== Uncharacterized protein At1g30240 (At1g30240) in Arabidopsis thaliana ==

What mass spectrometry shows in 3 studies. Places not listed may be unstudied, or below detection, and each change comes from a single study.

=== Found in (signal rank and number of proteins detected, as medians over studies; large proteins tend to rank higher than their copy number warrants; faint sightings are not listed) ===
- whole plant; rank 5600 of 8500 (2 studies, 4300 to 6900)

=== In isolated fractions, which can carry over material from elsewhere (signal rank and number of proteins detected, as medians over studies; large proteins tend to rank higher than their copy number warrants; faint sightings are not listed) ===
- seed, polysomes; rank 1200 of 6400 (1 study)

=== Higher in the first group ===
- imbibed (48 h) vs after-ripened seeds, monosomal fraction — seeds of Arabidopsis thaliana accession Col-0 — 5.4-fold (n=3)

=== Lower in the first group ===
- Cvi-0 vs Col-0, imbibed seeds, monosomal fraction — seeds of Arabidopsis thaliana accession Cvi-0 vs seeds of Arabidopsis thaliana accession Col-0 — 4.6-fold (n=3)
- Cvi-0 vs Col-0, imbibed seeds, polysomal fraction — seeds of Arabidopsis thaliana accession Cvi-0 vs seeds of Arabidopsis thaliana accession Col-0 — 3.9-fold (n=3)
- nitrogen starvation vs control with nitrogen — Arabidopsis thaliana Col-0 plants — 21-fold (n=4)
- nitrogen starvation vs control with nitrogen, in atg5 knockout — Arabidopsis thaliana plants — quantified only in atg5 control (n=4)
- nitrogen starvation vs control with nitrogen, in atg7 knockout — Arabidopsis thaliana plants — quantified only in atg7 control (n=4)
- nitrogen starvation vs control with nitrogen, in atg8 nine-gene mutant — Arabidopsis thaliana plants — quantified only in atg8 control (n=4)